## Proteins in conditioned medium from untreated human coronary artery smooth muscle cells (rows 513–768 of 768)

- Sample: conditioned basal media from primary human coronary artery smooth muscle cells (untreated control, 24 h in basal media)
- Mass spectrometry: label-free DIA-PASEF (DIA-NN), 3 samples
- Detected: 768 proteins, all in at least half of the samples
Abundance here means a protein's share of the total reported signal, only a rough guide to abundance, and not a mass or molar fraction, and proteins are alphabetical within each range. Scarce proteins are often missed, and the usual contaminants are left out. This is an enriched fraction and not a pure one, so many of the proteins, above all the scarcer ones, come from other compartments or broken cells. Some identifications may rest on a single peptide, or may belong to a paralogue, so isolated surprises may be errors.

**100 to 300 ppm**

| gene | usual location |
| --- | --- |
| A2ML1 | secreted |
| ABCA9 | membrane |
| ACE | cell membrane and cytoplasm |
| ACO2 | mitochondrion |
| ADAM10 | cell membrane and Golgi |
| AHNAK | nucleus |
| AK1 | cytoplasm |
| AKAP12 | cytoplasm and cell cortex |
| ALDH9A1 | cytoplasm and cytosol |
| ALDOC |  |
| ANP32B | nucleus and cytoplasm |
| ANP32E | cytoplasm and nucleus |
| ANTXR1 | cell membrane and cell projection |
| ANXA11 | cytoplasm and melanosome |
| APLP2 | cell membrane and nucleus |
| APP | cell membrane and membrane |
| ASL |  |
| ATAD5 | nucleus |
| ATP5F1A | mitochondrion and cell membrane |
| BCAT1 | cytoplasm |
| BTD | secreted and extracellular space |
| C1QBP | mitochondrion and nucleus |
| C2orf80 |  |
| CAST |  |
| CCDC80 | secreted and extracellular space |
| CCT4 | cytoplasm and melanosome |
| CCT6A | cytoplasm |
| CD109 | cell membrane |
| CD200 | cell membrane |
| CD55 | cell membrane and secreted |
| CD59 | cell membrane and secreted |
| CD82 | cell membrane and cytoplasmic vesicle |
| CDH11 | cell membrane |
| CDH6 | cell membrane |
| CKAP4 | endoplasmic reticulum and cell membrane |
| CLN5 | lysosome and membrane |
| CLSTN1 | postsynaptic cell membrane and endoplasmic reticulum |
| CLU | secreted and cytoplasm |
| CNDP2 | cytoplasm |
| CNPY2 | endoplasmic reticulum |
| COBL | cell membrane and cytoplasm |
| COL22A1 | secreted and extracellular space |
| COL4A1 | secreted and extracellular space |
| COPB2 | cytoplasm and cytosol |
| CSF3 | secreted |
| CTBS | lysosome |
| CTNNA1 | cytoplasm and cytoskeleton |
| CTNNB1 | cytoplasm and nucleus |
| CTSA | lysosome |
| CTSV | lysosome |
| CXCL5 | secreted |
| CXCL6 | secreted |
| CYRIB | membrane and mitochondrion |
| DAG1 | secreted and extracellular space |
| DDTL/DDT | cytoplasm |
| DDX39B/DDX39A | nucleus and cytoplasm |
| DDX3X/DDX4/DDX3Y | cell membrane and nucleus |
| DLD | mitochondrion and nucleus |
| DNASE2 | lysosome |
| DPP4 | secreted and cell membrane |
| EEF1D | nucleus |
| EHD4 | early endosome membrane and recycling endosome membrane |
| EMILIN1 | secreted and extracellular space |
| ERO1A | endoplasmic reticulum and Golgi |
| FAH |  |
| FAP | cell surface and cell membrane |
| FASN | cytoplasm and melanosome |
| FAU | cytoplasm and nucleus |
| FBLN2 | secreted and extracellular space |
| FKBP1A | cytoplasm and cytosol |
| FKBP4 | cytoplasm and cytosol |
| GAA | lysosome |
| GALNT1 | Golgi and secreted |
| GARS1 | cytoplasm and cell projection |
| GLRX | cytoplasm |
| GNAS | cell membrane |
| GSR | mitochondrion and cytoplasm |
| H3-3A/H3C1/H3C15/… | nucleus and chromosome |
| HLA-B/HLA-E/HLA-G/… | cell membrane and endoplasmic reticulum |
| HNRNPA1L2/HNRNPA1 | nucleus and cytoplasm |
| HNRNPAB |  |
| HNRNPM | nucleus and nucleolus |
| HSD17B4 | peroxisome |
| HSPH1 | cytoplasm |
| HYOU1 | endoplasmic reticulum |
| IL1B | cytoplasm and cytosol |
| IPO5 | cytoplasm and nucleus |
| JCHAIN | secreted |
| KCTD12 | presynaptic cell membrane and postsynaptic cell membrane |
| KRT18 | nucleus and cytoplasm |
| KRT19 |  |
| KYNU | cytoplasm and cytosol |
| LAMA2 | secreted and extracellular space |
| LOX | secreted and extracellular space |
| LRRC15 | cell membrane |
| LRRC7 | cytoplasm and postsynaptic density |
| LYPD3 | cell membrane |
| MACROH2A1 | nucleus and chromosome |
| MAN2B1 | lysosome |
| MAN2B2 | secreted |
| MANF | secreted and endoplasmic reticulum |
| MAT2B |  |
| MUC5B | secreted |
| MYO1C | cytoplasm and nucleus |
| NAGA | lysosome |
| NAXE | mitochondrion and secreted |
| NCL | nucleus and nucleolus |
| NECTIN2 | cell membrane |
| NLN | mitochondrion and cytoplasm |
| NRCAM | cell membrane and cell projection |
| NUCB1 | Golgi and cytoplasm |
| NUCB2 | Golgi and membrane |
| NUDC | cytoplasm and cytoskeleton |
| OLA1 | cytoplasm and nucleus |
| P3H1 | endoplasmic reticulum and secreted |
| P4HA1 | endoplasmic reticulum |
| P4HA2 | endoplasmic reticulum |
| PAICS |  |
| PDIA6 | endoplasmic reticulum and cell membrane |
| PGM3 |  |
| PGP |  |
| PLIN3 | lipid droplet and endosome membrane |
| PPP2R1B/PPP2R1A |  |
| PRDX2 | cytoplasm |
| PRDX4 | cytoplasm and endoplasmic reticulum |
| PRDX5 | mitochondrion and cytoplasm |
| PSAPL1 | secreted |
| PSAT1 |  |
| PSMC1 | cytoplasm and nucleus |
| PSMD5 |  |
| PSME1 |  |
| PTGR1 | cytoplasm |
| PTPA | cytoplasm and nucleus |
| PTPRK | cell junction and adherens junction |
| RAB2A/RAB2B | endoplasmic reticulum and melanosome |
| RAP1A/RAP1B | cell membrane and cytoplasm |
| RARS1 | cytoplasm and cytosol |
| REXO2 | mitochondrion and cytoplasm |
| RHOC | cell membrane and cleavage furrow |
| RNASE4 | secreted |
| RNASET2 | secreted and lysosome |
| RO60 | cytoplasm |
| RPL11 | nucleus and nucleolus |
| RPL13 | cytoplasm |
| RPL18A | cytoplasm |
| RPL22 | cytoplasm |
| RPL30 | cytoplasm |
| RPL36AL/RPL36A | cytoplasm |
| RPL7A | cytoplasm |
| RPS23 | cytoplasm and cytosol |
| RPS26 | cytoplasm and cytosol |
| RPS4X | cytoplasm and nucleus |
| RPS5 | cytoplasm and nucleus |
| RRBP1 | endoplasmic reticulum |
| RTN4 | endoplasmic reticulum and cell membrane |
| SERPINB8 | cytoplasm |
| SERPINB9/SERPINB1/SERPINB8/… | cytoplasm |
| SERPINH1 | endoplasmic reticulum |
| SIRPA | membrane |
| SLC12A2 | basolateral cell membrane |
| SLC25A5 | mitochondrion and membrane |
| SLC44A1 | cell membrane and mitochondrion |
| SRP54 | nucleus and cytoplasm |
| ST13/ST13P5/ST13P4 | cytoplasm |
| STIP1 | cytoplasm and nucleus |
| SUB1 | nucleus |
| TARS1 | cytoplasm |
| TGM2 | cytoplasm and cytosol |
| TNPO1 | cytoplasm and nucleus |
| TPP1 | lysosome and melanosome |
| TTN | cytoplasm and nucleus |
| UBE2D2/UBE2D3 |  |
| UBE2K | cytoplasm |
| UROD | cytoplasm and cytosol |
| VBP1 | cytoplasm and nucleus |
| YKT6 | cytoplasm and cytosol |
| YWHAH |  |
| ZNF343 | nucleus |

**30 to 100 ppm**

| gene name | usual location |
| --- | --- |
| ACO1 | cytoplasm and cytosol |
| ADD1 | cytoplasm and cytoskeleton |
| ADSS2 | cytoplasm and mitochondrion |
| ALDH7A1 | cytoplasm and cytosol |
| ARHGDIB | cytoplasm and cytosol |
| ATIC | cytoplasm and cytosol |
| BLM | nucleus |
| BMP1 | Golgi and secreted |
| BST1 | cell membrane |
| C11orf54 | nucleus and cytoplasm |
| CALD1 | cytoplasm and cytoskeleton |
| CAPZA2 |  |
| CCT5 | cytoplasm and cytoskeleton |
| CD276 | membrane |
| CLTB | cytoplasmic vesicle membrane and membrane |
| CMPK1 | nucleus and cytoplasm |
| CNN3 |  |
| COMP/THBS4 | secreted and extracellular space |
| COPS4 | cytoplasm and nucleus |
| CORO1C | cell membrane and cell projection |
| CRIM1 | secreted and cell membrane |
| CRK | cytoplasm and cell membrane |
| DDAH2 | cytoplasm and mitochondrion |
| ENDOD1 | secreted |
| EPHA7/EPHA6/EPHB4/… | cell membrane |
| EPPK1 | cytoplasm and cytoskeleton |
| ESM1 | secreted |
| ESYT1 | endoplasmic reticulum and cell membrane |
| FAHD1 | mitochondrion and cytoplasm |
| G3BP1 | cytoplasm and cytosol |
| GNPDA1 | cytoplasm |
| GRPEL1 | mitochondrion |
| HLA-A | cell membrane and endoplasmic reticulum |
| HNRNPH2/HNRNPH1 | nucleus and nucleoplasm |
| ITGBL1 | secreted |
| LDLR | cell membrane and membrane |
| MARCKSL1 | cytoplasm and cytoskeleton |
| MASP1 | secreted |
| ME1 | cytoplasm |
| MMP10 | secreted and extracellular space |
| NCSTN | membrane and cytoplasmic vesicle membrane |
| NOTCH2NLA/NOTCH2/NOTCH2NLC/… | secreted and cytoplasm |
| NRDC | mitochondrion and cell projection |
| NUDT5 | nucleus |
| PDCD5 |  |
| PDGFRA | cell membrane and cell projection |
| PGM1 | cytoplasm |
| PHGDH |  |
| PPP3CA/PPP3CB | cytoplasm and cell membrane |
| PREP | cytoplasm |
| PROS1 | secreted |
| PUDP |  |
| RAB31/RAB22A | Golgi and early endosome |
| RALA | cell membrane and cleavage furrow |
| RBMX/RBMXL1 | nucleus |
| RDX | cell membrane and cytoplasm |
| RHOA | cell membrane and cytoplasm |
| RPL13A/RPL13AP3 | cytoplasm |
| RPL23 | cytoplasm |
| RPL5 | cytoplasm and nucleus |
| SCARB2 | lysosome |
| SEC22B | endoplasmic reticulum and Golgi |
| SEC31A | cytoplasm and cytoplasmic vesicle |
| SEMA7A | cell membrane |
| SERBP1 | cytoplasm and nucleus |
| SERPINA9 | secreted and cytoplasm |
| SERPINB1 | secreted and cytoplasm |
| SHMT2 | mitochondrion and cytoplasm |
| SKP1 |  |
| SLC16A10 | cell membrane and basolateral cell membrane |
| SNAP23 | cell membrane and synapse |
| SSR1 | endoplasmic reticulum |
| TPBG | cell membrane |
| UGDH |  |
| USP14 | cytoplasm and cell membrane |

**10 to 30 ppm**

| gene | usual location |
| --- | --- |
| MDK | secreted |
| S100A14 | cytoplasm |
| SSBP1 | mitochondrion |